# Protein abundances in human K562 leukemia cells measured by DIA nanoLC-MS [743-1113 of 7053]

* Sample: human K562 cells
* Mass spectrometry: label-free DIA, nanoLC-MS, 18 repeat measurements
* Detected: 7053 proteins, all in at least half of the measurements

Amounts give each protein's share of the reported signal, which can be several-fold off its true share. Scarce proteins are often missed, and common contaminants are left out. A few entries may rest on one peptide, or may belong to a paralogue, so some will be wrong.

Rank	Gene	Share (ppm)
743	TNPO1	220
744	NHP2	220
745	TCOF1	220
746	ECHS1	220
747	VPS35	220
748	LONP1	220
749	FUBP3	220
750	TFAM	220
751	MT-ATP6	220
752	PSMD5	220
753	PTMS	220
754	GNA13	220
755	AHSA1	220
756	UBE2M	220
757	DBI	220
758	EEA1	220
759	DDX46	210
760	AIFM1	210
761	TOMM40	210
762	RPL8	210
763	ACP1	210
764	SRI	210
765	PDLIM5	210
766	PWP2	210
767	UBE2D1/UBE2D4	210
768	PCNP	210
769	PNN	210
770	FAF1	210
771	HAT1	210
772	UBA2	210
773	PDHA1	210
774	BRIX1	210
775	PFKP	210
776	RFC5	210
777	TUBA4A	210
778	LYPLA1	210
779	UFD1	210
780	GET3	210
781	MYH9	210
782	SRRT	210
783	PDIA4	210
784	PRDX5	210
785	GNL3	210
786	DDX18	210
787	TIMM44	200
788	CZIB	200
789	ARL8B	200
790	RAB5A	200
791	PYCR2	200
792	DCTN2	200
793	ATXN2L	200
794	HMGB3	200
795	NAA50	200
796	PSMB4	200
797	PDLIM1	200
798	PSMC6	200
799	SNCG	200
800	EIF4G2	200
801	TXNDC5	200
802	PPIH	200
803	ARID4B	200
804	CDC5L	200
805	JPT2	200
806	HYOU1	200
807	PSMB5	200
808	MOB1B/MOB1A	200
809	GLOD4	200
810	SDHA	200
811	NCOA6	200
812	NRDC	200
813	RAB7A	200
814	FDXR	200
815	PARK7	200
816	DNM2	200
817	SSX2	200
818	TXNRD1	200
819	CAVIN1	200
820	PFDN6	200
821	HNRNPAB	200
822	TIMM8A	200
823	PAFAH1B2	190
824	TNPO3	190
825	VRK1	190
826	NCK1	190
827	ALDOC	190
828	IMMT	190
829	CYRIB	190
830	CARHSP1	190
831	PSMD12	190
832	ALDH18A1	190
833	MYCBP	190
834	ATAD3A	190
835	SMARCC2	190
836	SERPINH1	190
837	LSM6	190
838	CASC3	190
839	HSD17B4	190
840	ACTR3	190
841	EIF2B1	190
842	LUC7L3	190
843	DDX19B	190
844	NSFL1C	190
845	GLUD1	190
846	COMT	190
847	SLC25A1	190
848	TBL3	190
849	CNN2	190
850	LTV1	190
851	RFC4	190
852	DECR1	190
853	LAMP1	190
854	NOL7	190
855	SRPK2	190
856	MTA2	190
857	TCERG1	190
858	NMT1	190
859	IGF2BP3	180
860	RTRAF	180
861	BYSL	180
862	USP15	180
863	USO1	180
864	EBNA1BP2	180
865	SPN	180
866	FHL3	180
867	BOLA2	180
868	HEATR1	180
869	HSPBP1	180
870	PSMD3	180
871	RAB27A	180
872	GCLM	180
873	DENR	180
874	SEC31A	180
875	RAB6A	180
876	ACOT13	180
877	DCTPP1	180
878	PTBP3	180
879	SON	180
880	DRG1	180
881	SUGT1	180
882	PMPCB	180
883	RBM28	180
884	NCBP1	180
885	PSMD9	180
886	MRPS7	180
887	TOMM34	180
888	NCLN	180
889	GTF2I	180
890	RO60	180
891	ACTR1A	180
892	SNAP29	180
893	COMMD2	180
894	SUPT16H	180
895	RPA3	180
896	PGAM5	180
897	SCAF8	180
898	GPN3	180
899	CSTF2	180
900	DNAJA3	180
901	RANGAP1	180
902	PSME1	180
903	DDOST	180
904	THUMPD1	180
905	DNAJC10	180
906	PSMD6	180
907	RIPK1	170
908	BCCIP	170
909	MTREX	170
910	TPR	170
911	MTHFD2	170
912	SAMSN1	170
913	PPM1G	170
914	RRM1	170
915	NCBP2	170
916	DNAJB1	170
917	LYRM7	170
918	DKC1	170
919	PDCD6	170
920	DAP3	170
921	CTSD	170
922	SF3A3	170
923	DHX30	170
924	C11orf98	170
925	PPP1CC	170
926	LRRC59	170
927	TRIR	170
928	CDK11B	170
929	ACO2	170
930	CNBP	170
931	TFG	170
932	GRPEL1	170
933	EIF4E	170
934	CARS1	170
935	YTHDF2	170
936	NOP58	170
937	AHNAK	170
938	OTUB1	170
939	HMGCS1	170
940	RHOXF2B/RHOXF2	170
941	DDX27	170
942	BOP1	170
943	ARPC1B	170
944	IQGAP1	170
945	SP3	170
946	UTP18	170
947	KIF20B	170
948	RPA1	170
949	METAP1	170
950	PRPS1	170
951	PRPF40A	170
952	HARS2	170
953	EIF2B3	170
954	BAG6	170
955	TUBB2A	170
956	ANXA11	170
957	SNRPB2	170
958	ECH1	160
959	GFM1	160
960	CPSF7	160
961	EXOSC2	160
962	PRPF6	160
963	TTC1	160
964	POLR2E	160
965	PGP	160
966	CHMP4B	160
967	AK6	160
968	MAGEB2	160
969	ARHGEF1	160
970	MKI67	160
971	PPP4C	160
972	PPAT	160
973	UTP14A	160
974	EXOSC6	160
975	NME2P1	160
976	NPM3	160
977	TIAL1	160
978	RBM25	160
979	PNPT1	160
980	DYNC1H1	160
981	BLVRA	160
982	TBC1D10B	160
983	ENY2	160
984	NUTF2	160
985	PDXK	160
986	GRSF1	160
987	TMEM263	160
988	IDH3A	160
989	TNFRSF10A	160
990	MSH2	160
991	AAAS	160
992	THOC3	160
993	RALY	160
994	SF3B6	160
995	CHCHD3	160
996	SMC2	160
997	STT3A	160
998	RFC2	160
999	STK26	160
1000	UBE2E2	160
1001	ACACA	160
1002	RBM12	160
1003	KDM1A	160
1004	OXSR1	160
1005	NDUFA8	150
1006	VTA1	150
1007	PPIE	150
1008	MAT2B	150
1009	PGPEP1	150
1010	PDLIM7	150
1011	UQCRH	150
1012	DLST	150
1013	DAZAP1	150
1014	XRN2	150
1015	COX7A2	150
1016	BMS1	150
1017	BANF1	150
1018	PDIA6	150
1019	SRP68	150
1020	PFAS	150
1021	HMGN2	150
1022	CBS	150
1023	DDX23	150
1024	DDX6	150
1025	DLAT	150
1026	TOMM70	150
1027	SAE1	150
1028	SMS	150
1029	PPP2R2A	150
1030	AK1	150
1031	LETM1	150
1032	WBP11	150
1033	APIP	150
1034	DTYMK	150
1035	UFC1	150
1036	RHEB	150
1037	DYNLL1/DYNLL2	150
1038	CCDC124	150
1039	RANBP2	150
1040	TTLL12	150
1041	AKR1C1	150
1042	VAT1	150
1043	FIGNL1	150
1044	NDUFB10	150
1045	MYH10	150
1046	PICALM	150
1047	QKI	150
1048	UBA6	150
1049	SUPT5H	150
1050	FTSJ3	150
1051	SUMO1	150
1052	PTPA	150
1053	VAMP8	150
1054	HK1	150
1055	RAVER1	150
1056	PLD3	150
1057	SEC24C	150
1058	ARCN1	150
1059	IDH1	150
1060	EEF1E1	150
1061	EIF2A	150
1062	ATP6V1B2	150
1063	PSME2	140
1064	DNPEP	140
1065	PRPF31	140
1066	ESYT1	140
1067	WDR12	140
1068	PAIP1	140
1069	FARSA	140
1070	UBE2A	140
1071	DNAJC7	140
1072	CCDC47	140
1073	MAK16	140
1074	SDF2L1	140
1075	CLUH	140
1076	HNRNPUL1	140
1077	DYNC1LI1	140
1078	BZW1	140
1079	MTCH2	140
1080	PMPCA	140
1081	EDC4	140
1082	PIN1	140
1083	NUP153	140
1084	COG6	140
1085	PRRC2C	140
1086	ADSL	140
1087	ZC3H14	140
1088	TUBG1	140
1089	NQO2	140
1090	CKS1B	140
1091	SMARCA5	140
1092	SH3GL1	140
1093	NUDT3	140
1094	ACTN1	140
1095	RBM39	140
1096	LAMTOR5	140
1097	SMARCA4	140
1098	RALA	140
1099	MYDGF	140
1100	PSMD4	140
1101	CALB1	140
1102	SEH1L	140
1103	GSS	140
1104	PPME1	140
1105	IGF2BP2	140
1106	HK2	140
1107	PRKAR2A	140
1108	EMG1	140
1109	CTH	140
1110	SKIC8	140
1111	GAPVD1	140
1112	SLC16A1	140
1113	ATP5MK	140